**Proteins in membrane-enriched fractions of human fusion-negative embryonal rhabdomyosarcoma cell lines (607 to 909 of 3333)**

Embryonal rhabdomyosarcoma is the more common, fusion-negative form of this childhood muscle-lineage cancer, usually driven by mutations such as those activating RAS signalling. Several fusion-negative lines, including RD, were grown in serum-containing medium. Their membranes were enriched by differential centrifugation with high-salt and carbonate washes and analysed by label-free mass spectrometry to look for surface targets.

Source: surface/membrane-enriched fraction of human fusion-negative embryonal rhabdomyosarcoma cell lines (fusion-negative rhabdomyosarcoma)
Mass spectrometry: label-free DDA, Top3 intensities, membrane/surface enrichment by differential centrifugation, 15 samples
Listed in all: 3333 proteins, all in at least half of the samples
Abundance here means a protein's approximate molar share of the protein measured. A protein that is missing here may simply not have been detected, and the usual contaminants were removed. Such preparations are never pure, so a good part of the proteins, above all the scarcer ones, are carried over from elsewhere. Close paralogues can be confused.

gene	protein	amount (ppm)	found_in	known_location
LNPEP	Leucyl-cystinyl aminopeptidase	200	15/15	cell membrane and secreted
COX5B	Cytochrome c oxidase subunit 5B, mitochondrial	200	15/15	mitochondrion
QSOX2	Sulfhydryl oxidase 2	200	15/15	membrane and secreted
AGPS	Alkyldihydroxyacetonephosphate synthase, peroxisomal	200	15/15	peroxisome
CBX3	Chromobox protein homolog 3	200	14/15	nucleus
PA2G4	Proliferation-associated protein 2G4	200	14/15	cytoplasm and nucleus
RHOG	Rho-related GTP-binding protein RhoG	200	15/15	cell membrane
DNAJA2	DnaJ homolog subfamily A member 2	200	12/15	membrane
VTI1A	Vesicle transport through interaction with t-SNAREs homolog 1A	200	15/15	cytoplasmic vesicle and Golgi
ALPL	Alkaline phosphatase, tissue-nonspecific isozyme	200	9/15	cell membrane and extracellular vesicle membrane
ATP2A3	Sarcoplasmic/endoplasmic reticulum calcium ATPase 3	200	11/15	nucleus and endoplasmic reticulum
PREB	Guanine nucleotide-exchange factor SEC12	200	15/15	endoplasmic reticulum and nucleus
B3GAT3	Galactosylgalactosylxylosylprotein 3-beta-glucuronosyltransferase 3	200	15/15	Golgi
NOP2	28S rRNA (cytosine(4447)-C(5))-methyltransferase	200	13/15	nucleus and nucleolus
RAB5B	Ras-related protein Rab-5B	200	15/15	cell membrane and early endosome membrane
EMC1	ER membrane protein complex subunit 1	200	15/15	endoplasmic reticulum
TMEM87A	Transmembrane protein 87A	200	14/15	cell membrane and Golgi
GNL3	Guanine nucleotide-binding protein-like 3	190	12/15	nucleus and nucleolus
PTPN1	Tyrosine-protein phosphatase non-receptor type 1	190	15/15	endoplasmic reticulum
SUPT16H	FACT complex subunit SPT16	190	14/15	nucleus and chromosome
SNRPA1	U2 small nuclear ribonucleoprotein A'	190	12/15	nucleus
CSNK2B	Casein kinase II subunit beta	190	12/15	nucleus
DERL1	Derlin-1	190	15/15	endoplasmic reticulum
B4GAT1	Beta-1,4-glucuronyltransferase 1	190	15/15	Golgi
SGPL1	Sphingosine-1-phosphate lyase 1	190	15/15	endoplasmic reticulum
HDLBP	Vigilin	190	15/15	cytoplasm and nucleus
AFG3L2	Mitochondrial inner membrane m-AAA protease component AFG3L2	190	15/15	mitochondrion
SLC12A4	Solute carrier family 12 member 4	190	14/15	cell membrane
CYB5A	Cytochrome b5	190	15/15	endoplasmic reticulum and microsome membrane
SLC29A1	Equilibrative nucleoside transporter 1	190	15/15	basolateral cell membrane and apical cell membrane
CNIH4	Protein cornichon homolog 4	190	15/15	membrane and endoplasmic reticulum
RPS28	Small ribosomal subunit protein eS28	190	15/15	cytoplasm and cytosol
COPS3	COP9 signalosome complex subunit 3	190	15/15	cytoplasm and nucleus
SLC2A3	Solute carrier family 2, facilitated glucose transporter member 3	190	12/15	cell membrane and perikaryon
CCAR1	Cell division cycle and apoptosis regulator protein 1	190	15/15	cytoplasm and perinuclear region
TMEM9	Proton-transporting V-type ATPase complex assembly regulator TMEM9	190	15/15	lysosome and late endosome membrane
ATP6V1A	V-type proton ATPase catalytic subunit A	190	15/15	cytoplasm and cytosol
DERL2	Derlin-2	180	15/15	endoplasmic reticulum
SPRY4	Protein sprouty homolog 4	180	15/15	cytoplasm and cell projection
SEC13	Protein SEC13 homolog	180	13/15	cytoplasmic vesicle and copii-coated vesicle membrane
SRSF5	Serine/arginine-rich splicing factor 5	180	12/15	nucleus
U2AF1	Splicing factor U2AF 35 kDa subunit	180	12/15	nucleus
ARF1/ARF3	ADP-ribosylation factor 1	180	15/15	Golgi and synapse
PGRMC2	Membrane-associated progesterone receptor component 2	180	15/15	membrane and nucleus
SNRPB2	U2 small nuclear ribonucleoprotein B''	180	11/15	nucleus
H1-5	Histone H1.5	180	13/15	nucleus and chromosome
CHCHD2/CHCHD2P9	Coiled-coil-helix-coiled-coil-helix domain-containing protein 2	180	15/15	nucleus and mitochondrion
PLEC	Plectin	180	15/15	cytoplasm and cytoskeleton
EIF3I	Eukaryotic translation initiation factor 3 subunit I	180	12/15	cytoplasm
DDX27	Probable ATP-dependent RNA helicase DDX27	180	13/15	nucleus and nucleolus
IPO5	Importin-5	180	15/15	cytoplasm and nucleus
TMEM205	Transmembrane protein 205	180	12/15	membrane
SLC35F6	Solute carrier family 35 member F6	180	15/15	mitochondrion and lysosome
SLC44A2	Choline transporter-like protein 2	180	15/15	cell membrane and mitochondrion
CPSF6	Cleavage and polyadenylation specificity factor subunit 6	180	12/15	nucleus and nucleoplasm
SOAT1	Sterol O-acyltransferase 1	180	15/15	endoplasmic reticulum
EPHX1	Epoxide hydrolase 1	180	14/15	microsome membrane and endoplasmic reticulum
EHD1	EH domain-containing protein 1	180	15/15	recycling endosome membrane and early endosome membrane
ACTR1A	Alpha-centractin	180	15/15	cytoplasm and cytoskeleton
IQGAP1	Ras GTPase-activating-like protein IQGAP1	180	15/15	cell membrane and nucleus
DYNC1I2	Cytoplasmic dynein 1 intermediate chain 2	180	15/15	cytoplasm and cytoskeleton
RAB13	Ras-related protein Rab-13	180	15/15	cell membrane and cytoplasmic vesicle membrane
FLNA	Filamin-A	180	15/15	cytoplasm and cell cortex
HNRNPAB	Heterogeneous nuclear ribonucleoprotein A/B	180	13/15	nucleus and cytoplasm
AGTRAP	Type-1 angiotensin II receptor-associated protein	180	15/15	endoplasmic reticulum and Golgi
ENO1	Alpha-enolase	180	15/15	cytoplasm and cell membrane
NUMA1	Nuclear mitotic apparatus protein 1	170	13/15	nucleus and nucleoplasm
RRAS2	Ras-related protein R-Ras2	170	15/15	cell membrane and Golgi
CYFIP1	Cytoplasmic FMR1-interacting protein 1	170	15/15	cytoplasm and perinuclear region
CDC37	Hsp90 co-chaperone Cdc37	170	13/15	cytoplasm
RCC2	Protein RCC2	170	12/15	nucleus and nucleolus
SPART	Spartin	170	15/15	cytoplasm and midbody
ZMPSTE24	CAAX prenyl protease 1 homolog	170	15/15	endoplasmic reticulum and nucleus
SEC11A	Signal peptidase complex catalytic subunit SEC11A	170	15/15	endoplasmic reticulum
G3BP1	Ras GTPase-activating protein-binding protein 1	170	13/15	cytoplasm and cytosol
FMR1	Fragile X messenger ribonucleoprotein 1	170	12/15	cytoplasm and cytoplasmic ribonucleoprotein granule
FAU	Ubiquitin-like FUBI-ribosomal protein eS30 fusion protein	170	12/15	cytoplasm and nucleus
RPL38	Large ribosomal subunit protein eL38	170	15/15	cytoplasm
CD44	CD44 antigen	170	14/15	cell membrane and cell projection
PELP1	Proline-, glutamic acid- and leucine-rich protein 1	170	15/15	nucleus and nucleolus
FBL	rRNA 2'-O-methyltransferase fibrillarin	170	12/15	nucleus and nucleolus
GALNT7	N-acetylgalactosaminyltransferase 7	170	15/15	Golgi
ITGA6	Integrin alpha-6	170	13/15	cell membrane
TAF15	TATA-binding protein-associated factor 2N	170	11/15	nucleus and cytoplasm
TMPO	Lamina-associated polypeptide 2, isoform alpha	170	15/15	nucleus and chromosome
GOLGA5	Golgin subfamily A member 5	170	15/15	Golgi
VARS1	Valine--tRNA ligase	170	15/15	
RAN	GTP-binding nuclear protein Ran	170	15/15	nucleus and cytoplasm
MGAT1	Alpha-1,3-mannosyl-glycoprotein 2-beta-N-acetylglucosaminyltransferase	170	15/15	Golgi and cytoplasm
RAB2B	Ras-related protein Rab-2B	170	15/15	cell membrane and endoplasmic reticulum
SAMM50	Sorting and assembly machinery component 50 homolog	170	15/15	mitochondrion and cytoplasm
PFN1	Profilin-1	170	15/15	cytoplasm and cytoskeleton
RPL31	Large ribosomal subunit protein eL31	170	15/15	cytoplasm
EIF4G2	Eukaryotic translation initiation factor 4 gamma 2	170	15/15	
TSPAN3	Tetraspanin-3	170	10/15	membrane
SMN1	Survival motor neuron protein	170	12/15	nucleus and gem
PRDX1	Peroxiredoxin-1	170	15/15	cytoplasm and melanosome
TNPO1	Transportin-1	170	15/15	cytoplasm and nucleus
TMED1	Transmembrane emp24 domain-containing protein 1	170	15/15	cell membrane and endoplasmic reticulum
RTN2	Reticulon-2	170	15/15	endoplasmic reticulum and sarcoplasmic reticulum membrane
CALR	Calreticulin	170	15/15	endoplasmic reticulum and cytoplasm
NUCB1	Nucleobindin-1	170	15/15	Golgi and cytoplasm
HP1BP3	Heterochromatin protein 1-binding protein 3	170	12/15	nucleus and chromosome
ZCCHC3	Zinc finger CCHC domain-containing protein 3	160	12/15	cytoplasm
HIGD1A	HIG1 domain family member 1A, mitochondrial	160	15/15	mitochondrion
CLPTM1	Putative lipid scramblase CLPTM1	160	15/15	membrane
EIF3G	Eukaryotic translation initiation factor 3 subunit G	160	13/15	cytoplasm and nucleus
RAB9A	Ras-related protein Rab-9A	160	15/15	cell membrane and endoplasmic reticulum
PRRC1	Protein PRRC1	160	14/15	Golgi and cytoplasm
DNAJC5	DnaJ homolog subfamily C member 5	160	15/15	cytoplasm and cytosol
ATP6V1B2	V-type proton ATPase subunit B, brain isoform	160	15/15	apical cell membrane and melanosome
ATP6V0C	V-type proton ATPase 16 kDa proteolipid subunit c	160	15/15	cytoplasmic vesicle and clathrin-coated vesicle membrane
MSH6	DNA mismatch repair protein Msh6	160	13/15	nucleus and chromosome
FTSJ3	pre-rRNA 2'-O-ribose RNA methyltransferase FTSJ3	160	13/15	nucleus and nucleolus
CLTA	Clathrin light chain A	160	13/15	cytoplasmic vesicle membrane and membrane
EIF3M	Eukaryotic translation initiation factor 3 subunit M	160	15/15	cytoplasm
SRP54	Signal recognition particle subunit SRP54	160	14/15	nucleus and cytoplasm
POLR2B	DNA-directed RNA polymerase II subunit RPB2	160	13/15	nucleus
NCKAP1	Nck-associated protein 1	160	15/15	cell membrane and cell projection
SRPRA	Signal recognition particle receptor subunit alpha	160	15/15	endoplasmic reticulum
RAB34	Ras-related protein Rab-34	160	15/15	cytoplasm and Golgi
CCT5	T-complex protein 1 subunit epsilon	160	15/15	cytoplasm and cytoskeleton
SLC31A1	High affinity copper uptake protein 1	160	15/15	cell membrane and early endosome membrane
SPATS2L	SPATS2-like protein	160	12/15	cytoplasm and nucleus
RPL29	Large ribosomal subunit protein eL29	160	15/15	cytoplasm
LETM1	Mitochondrial proton/calcium exchanger protein	160	15/15	mitochondrion
AHCYL1	S-adenosylhomocysteine hydrolase-like protein 1	160	13/15	endoplasmic reticulum and cytoplasm
TMUB1	Transmembrane and ubiquitin-like domain-containing protein 1	160	15/15	membrane and postsynaptic cell membrane
CDC5L	Cell division cycle 5-like protein	160	14/15	nucleus and cytoplasm
SUPT6H	Transcription elongation factor SPT6	160	12/15	nucleus
ABCE1	ATP-binding cassette sub-family E member 1	160	15/15	cytoplasm and mitochondrion
MMP14	Matrix metalloproteinase-14	160	12/15	cell membrane and melanosome
VAMP7	Vesicle-associated membrane protein 7	160	15/15	cytoplasmic vesicle and secretory vesicle membrane
LAPTM4A	Lysosomal-associated transmembrane protein 4A	160	15/15	endomembrane system
PRPF4	U4/U6 small nuclear ribonucleoprotein Prp4	160	11/15	nucleus
SSRP1	FACT complex subunit SSRP1	160	12/15	nucleus and nucleolus
DDX46	Probable ATP-dependent RNA helicase DDX46	150	14/15	nucleus and cajal body
AP2A1	AP-2 complex subunit alpha-1	150	15/15	cell membrane and membrane
ESYT2	Extended synaptotagmin-2	150	15/15	cell membrane and endoplasmic reticulum
VTI1B	Vesicle transport through interaction with t-SNAREs homolog 1B	150	15/15	early endosome membrane and late endosome membrane
SEC61A1	Protein transport protein Sec61 subunit alpha isoform 1	150	15/15	endoplasmic reticulum
NOP58	Nucleolar protein 58	150	15/15	nucleus and nucleolus
MICAL1	[F-actin]-monooxygenase MICAL1	150	15/15	cytoplasm and cytoskeleton
EPB41L2	Band 4.1-like protein 2	150	15/15	cytoplasm and cytoskeleton
PIP4P1	Type 1 phosphatidylinositol 4,5-bisphosphate 4-phosphatase	150	15/15	late endosome membrane and lysosome
ELOVL5	Very long chain fatty acid elongase 5	150	15/15	endoplasmic reticulum and cell projection
NRAS	GTPase NRas	150	15/15	cell membrane and Golgi
ANP32E	Acidic leucine-rich nuclear phosphoprotein 32 family member E	150	12/15	cytoplasm and nucleus
MMGT1	ER membrane protein complex subunit 5	150	15/15	endoplasmic reticulum and Golgi
FAM20B	Glycosaminoglycan xylosylkinase	150	14/15	Golgi
SCD	Stearoyl-CoA desaturase	150	15/15	endoplasmic reticulum
CHMP6	Charged multivesicular body protein 6	150	15/15	endomembrane system and endosome membrane
GNA11	Guanine nucleotide-binding protein subunit alpha-11	150	15/15	cell membrane and cytoplasm
MTREX	Exosome RNA helicase MTR4	150	14/15	nucleus and nucleoplasm
GLT8D1	Glycosyltransferase 8 domain-containing protein 1	150	14/15	membrane
THRAP3	Thyroid hormone receptor-associated protein 3	150	12/15	nucleus and nucleoplasm
PRKCA	Protein kinase C alpha type	150	15/15	cytoplasm and cell membrane
HK2	Hexokinase-2	150	15/15	mitochondrion and cytoplasm
LRPPRC	Leucine-rich PPR motif-containing protein, mitochondrial	150	15/15	mitochondrion and nucleus
ITGA5	Integrin alpha-5	150	12/15	cell membrane and cell junction
CEMIP2	Cell surface hyaluronidase CEMIP2	150	15/15	cell membrane
MARCKS	Myristoylated alanine-rich C-kinase substrate	150	15/15	cell membrane and cytoplasm
EGFR	Epidermal growth factor receptor	150	13/15	cell membrane and endoplasmic reticulum
SEL1L	Protein sel-1 homolog 1	150	15/15	endoplasmic reticulum
NCAPG	Condensin complex subunit 3	150	12/15	nucleus and cytoplasm
ACIN1	Apoptotic chromatin condensation inducer in the nucleus	150	12/15	nucleus and nucleoplasm
PTPRD	Receptor-type tyrosine-protein phosphatase delta	150	15/15	membrane
TIAL1	Nucleolysin TIAR	150	12/15	nucleus and cytoplasm
ADAM10	Disintegrin and metalloproteinase domain-containing protein 10	150	14/15	cell membrane and Golgi
CDC42	Cell division control protein 42 homolog	150	15/15	cell membrane and cytoplasm
MT-ATP6	ATP synthase F(0) complex subunit a	150	15/15	mitochondrion
ABCD3	ATP-binding cassette sub-family D member 3	150	15/15	peroxisome
COX4I1	Cytochrome c oxidase subunit 4 isoform 1, mitochondrial	150	15/15	mitochondrion
DDX21	Nucleolar RNA helicase 2	150	13/15	nucleus and nucleolus
COX5A	Cytochrome c oxidase subunit 5A, mitochondrial	150	15/15	mitochondrion
DYNC1H1	Cytoplasmic dynein 1 heavy chain 1	150	15/15	cytoplasm and cytoskeleton
ADPGK	ADP-dependent glucokinase	150	15/15	secreted
DHCR7	7-dehydrocholesterol reductase	140	15/15	endoplasmic reticulum
MCM6	DNA replication licensing factor MCM6	140	12/15	nucleus and chromosome
GORASP2	Golgi reassembly-stacking protein 2	140	15/15	Golgi and endoplasmic reticulum
SMU1	WD40 repeat-containing protein SMU1	140	11/15	cytoplasm and nucleus
H2AZ1/H2AZ2	Histone H2A.Z	140	15/15	nucleus and chromosome
SET	Protein SET	140	14/15	cytoplasm and cytosol
TMEM97	Sigma intracellular receptor 2	140	15/15	rough endoplasmic reticulum membrane and nucleus
ATP5MK	ATP synthase F(0) complex subunit k, mitochondrial	140	15/15	mitochondrion
CNTNAP1	Contactin-associated protein 1	140	15/15	membrane and cell junction
MTCH1	Mitochondrial carrier homolog 1	140	15/15	mitochondrion
TMEM258	Dolichyl-diphosphooligosaccharide--protein glycosyltransferase subunit TMEM258	140	15/15	membrane and endoplasmic reticulum
GCN1	Stalled ribosome sensor GCN1	140	15/15	cytoplasm
FADS2	Acyl-CoA 6-desaturase	140	12/15	endoplasmic reticulum
EPRS1	Bifunctional glutamate/proline--tRNA ligase	140	15/15	cytoplasm and cytosol
PIGK	GPI-anchor transamidase	140	15/15	endoplasmic reticulum
SNRPC	U1 small nuclear ribonucleoprotein C	140	12/15	nucleus
COPS6	COP9 signalosome complex subunit 6	140	12/15	nucleus and cytoplasm
DNAJB6	DnaJ homolog subfamily B member 6	140	15/15	cytoplasm and perinuclear region
GOLM1	Golgi membrane protein 1	140	15/15	Golgi
STT3B	Dolichyl-diphosphooligosaccharide--protein glycosyltransferase subunit STT3B	140	15/15	endoplasmic reticulum
ATP1B1	Sodium/potassium-transporting ATPase subunit beta-1	140	14/15	cell membrane and apical cell membrane
ATG9A	Autophagy-related protein 9A	140	15/15	preautophagosomal structure membrane and cytoplasmic vesicle
IST1	IST1 homolog	140	15/15	cytoplasmic vesicle and cytoplasm
HSPA9	Stress-70 protein, mitochondrial	140	15/15	mitochondrion and nucleus
RPS15	Small ribosomal subunit protein uS19	140	14/15	cytoplasm
STX6	Syntaxin-6	140	15/15	Golgi and recycling endosome membrane
XRN2	5'-3' exoribonuclease 2	140	14/15	nucleus and nucleolus
HSP90AB2P	Putative heat shock protein HSP 90-beta 2	140	14/15	cytoplasm
CHD4	Chromodomain-helicase-DNA-binding protein 4	140	13/15	nucleus and cytoplasm
SNAP23	Synaptosomal-associated protein 23	140	15/15	cell membrane and synapse
CAPZA1	F-actin-capping protein subunit alpha-1	140	15/15	cytoplasm and cytoskeleton
FGFR4	Fibroblast growth factor receptor 4	140	12/15	cell membrane and endosome
NUP107	Nuclear pore complex protein Nup107	140	15/15	nucleus and nuclear pore complex
NUP205	Nuclear pore complex protein Nup205	140	15/15	nucleus and nuclear pore complex
BRIX1	Ribosome biogenesis protein BRX1 homolog	140	12/15	nucleus and nucleolus
MAPRE1	Microtubule-associated protein RP/EB family member 1	130	15/15	cytoplasm and cytoskeleton
SYMPK	Symplekin	130	14/15	cytoplasm and cytoskeleton
TRIM72	Tripartite motif-containing protein 72	130	14/15	cell membrane and sarcolemma
GTF2I	General transcription factor II-I	130	15/15	cytoplasm and nucleus
XPO1	Exportin-1	130	15/15	cytoplasm and nucleus
TLN1	Talin-1	130	15/15	cell projection and ruffle membrane
FNDC3A	Fibronectin type-III domain-containing protein 3A	130	14/15	Golgi
AP2M1	AP-2 complex subunit mu	130	15/15	cell membrane and membrane
GEMIN5	Gem-associated protein 5	130	12/15	nucleus and nucleoplasm
AP3M1	AP-3 complex subunit mu-1	130	15/15	Golgi and cytoplasmic vesicle membrane
UBXN4	UBX domain-containing protein 4	130	15/15	endoplasmic reticulum and nucleus
VTA1	Vacuolar protein sorting-associated protein VTA1 homolog	130	15/15	cytoplasm and endosome membrane
PRKDC	DNA-dependent protein kinase catalytic subunit	130	15/15	nucleus and nucleolus
ACTN4	Alpha-actinin-4	130	15/15	nucleus and cytoplasm
MAVS	Mitochondrial antiviral-signaling protein	130	13/15	mitochondrion and peroxisome
PPP1CB	Serine/threonine-protein phosphatase PP1-beta catalytic subunit	130	14/15	cytoplasm and nucleus
PIP4P2	Type 2 phosphatidylinositol 4,5-bisphosphate 4-phosphatase	130	15/15	late endosome membrane and lysosome
ARMCX3	Armadillo repeat-containing X-linked protein 3	130	15/15	mitochondrion and cytoplasm
BRI3BP	BRI3-binding protein	130	15/15	mitochondrion
SF3A2	Splicing factor 3A subunit 2	130	11/15	nucleus
CD276	CD276 antigen	130	15/15	membrane
CUX1	Protein CASP	130	15/15	Golgi
SMC3	Structural maintenance of chromosomes protein 3	130	13/15	nucleus and chromosome
STX10	Syntaxin-10	130	15/15	Golgi
ANTXR1	Anthrax toxin receptor 1	130	15/15	cell membrane and cell projection
ASPH	Aspartyl/asparaginyl beta-hydroxylase	130	15/15	endoplasmic reticulum and sarcoplasmic reticulum membrane
DCTN1	Dynactin subunit 1	130	15/15	cytoplasm and cytoskeleton
NCBP1	Nuclear cap-binding protein subunit 1	130	12/15	nucleus and cytoplasm
DNAJC13	DnaJ homolog subfamily C member 13	130	15/15	early endosome and early endosome membrane
SLC12A7	Solute carrier family 12 member 7	130	14/15	cell membrane
LARP1	La-related protein 1	130	13/15	cytoplasm and cytoplasmic granule
RNPS1	RNA-binding protein with serine-rich domain 1	130	12/15	nucleus and cytoplasm
CNOT1	CCR4-NOT transcription complex subunit 1	130	15/15	cytoplasm and p-body
RHOB	Rho-related GTP-binding protein RhoB	130	15/15	late endosome membrane and cell membrane
SLC20A2	Sodium-dependent phosphate transporter 2	130	15/15	cell membrane and apical cell membrane
TIMM23	Mitochondrial import inner membrane translocase subunit Tim23	130	15/15	mitochondrion
TOR1AIP1	Torsin-1A-interacting protein 1	130	15/15	nucleus
DDX23	Probable ATP-dependent RNA helicase DDX23	130	13/15	nucleus and chromosome
DNAJB1	DnaJ homolog subfamily B member 1	120	15/15	cytoplasm and nucleus
DEK	Protein DEK	120	12/15	nucleus
B3GALT6	Beta-1,3-galactosyltransferase 6	120	15/15	Golgi
RAB3GAP2	Rab3 GTPase-activating protein non-catalytic subunit	120	15/15	cytoplasm and endoplasmic reticulum
GOLM2	Protein GOLM2	120	15/15	membrane
RPS21	Small ribosomal subunit protein eS21	120	14/15	cytoplasm and cytosol
LMBRD1	Lysosomal cobalamin transport escort protein LMBD1	120	10/15	endoplasmic reticulum and lysosome
SNRNP70	U1 small nuclear ribonucleoprotein 70 kDa	120	12/15	nucleus and nucleoplasm
BAG6	Large proline-rich protein BAG6	120	15/15	cytoplasm and cytosol
KIDINS220	Kinase D-interacting substrate of 220 kDa	120	15/15	membrane and late endosome
RBM14	RNA-binding protein 14	120	15/15	nucleus and nucleolus
ARCN1	Coatomer subunit delta	120	13/15	cytoplasm and Golgi
CHST14	Carbohydrate sulfotransferase 14	120	15/15	Golgi
FARSB	Phenylalanine--tRNA ligase beta subunit	120	13/15	cytoplasm
DDX1	ATP-dependent RNA helicase DDX1	120	12/15	nucleus and cytoplasm
ARL8A	ADP-ribosylation factor-like protein 8A	120	15/15	late endosome membrane and lysosome
NCAPH	Condensin complex subunit 2	120	13/15	nucleus and cytoplasm
SRP68	Signal recognition particle subunit SRP68	120	13/15	cytoplasm and nucleus
SLC4A2	Anion exchange protein 2	120	13/15	apical cell membrane and basolateral cell membrane
SSB	Lupus La protein	120	12/15	nucleus
GNA13	Guanine nucleotide-binding protein subunit alpha-13	120	14/15	cell membrane and melanosome
STOM	Stomatin	120	13/15	cell membrane and cytoplasm
NCOA5	Nuclear receptor coactivator 5	120	12/15	nucleus
ABCF1	ATP-binding cassette sub-family F member 1	120	12/15	cytoplasm and nucleus
GPS1	COP9 signalosome complex subunit 1	120	14/15	cytoplasm and nucleus
TM9SF1	Transmembrane 9 superfamily member 1	120	14/15	lysosome and cytoplasmic vesicle
UGCG	Ceramide glucosyltransferase	120	15/15	Golgi
PCM1	Pericentriolar material 1 protein	120	13/15	cytoplasm and cytoskeleton
MCM2	DNA replication licensing factor MCM2	120	15/15	nucleus and chromosome
GSTP1	Glutathione S-transferase P	120	15/15	cytoplasm and mitochondrion
FSCN1	Fascin	120	15/15	cytoplasm and cytosol
LSS	Lanosterol synthase	120	15/15	endoplasmic reticulum
COA3	Cytochrome c oxidase assembly factor 3 homolog, mitochondrial	120	15/15	mitochondrion
ATP6AP2	Renin receptor	120	15/15	endoplasmic reticulum and lysosome
DDX42	ATP-dependent RNA helicase DDX42	120	12/15	cytoplasm and nucleus
XXYLT1	Xyloside xylosyltransferase 1	120	14/15	endoplasmic reticulum
CDK1	Cyclin-dependent kinase 1	120	15/15	nucleus and cytoplasm
YIPF6	Protein YIPF6	120	15/15	Golgi
SUGP2	SURP and G-patch domain-containing protein 2	120	12/15	nucleus
CDH13	Cadherin-13	120	14/15	cell membrane and cytoplasm
TNFRSF10B	Tumor necrosis factor receptor superfamily member 10B	120	15/15	membrane
ARFGAP1	ADP-ribosylation factor GTPase-activating protein 1	120	15/15	cytoplasm and Golgi
CIRBP	Cold-inducible RNA-binding protein	120	12/15	nucleus and nucleoplasm
PES1	Pescadillo homolog	120	12/15	nucleus and nucleolus
FASN	Fatty acid synthase	120	15/15	cytoplasm and melanosome
CHSY1	Chondroitin sulfate synthase 1	120	14/15	Golgi and secreted
STX4	Syntaxin-4	120	15/15	cell membrane and cell projection
TIMM50	Mitochondrial import inner membrane translocase subunit TIM50	110	15/15	mitochondrion and nucleus
AIFM1	Apoptosis-inducing factor 1, mitochondrial	110	15/15	mitochondrion and cytoplasm
BET1	BET1 homolog	110	15/15	endoplasmic reticulum and Golgi
MTA2	Metastasis-associated protein MTA2	110	14/15	nucleus
COPB2	Coatomer subunit beta'	110	13/15	cytoplasm and cytosol
CTSD	Cathepsin D	110	15/15	lysosome and melanosome